# Felis catus REEP5 – Receptor expression-enhancing protein

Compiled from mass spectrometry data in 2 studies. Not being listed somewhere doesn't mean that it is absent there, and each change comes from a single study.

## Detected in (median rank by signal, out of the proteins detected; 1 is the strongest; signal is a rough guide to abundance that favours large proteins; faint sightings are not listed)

* skeletal muscle: #660 of 2100 (1 study)
* connective tissue: #790 of 1800 (1 study)
* blood serum: #1100 of 1600 (1 study)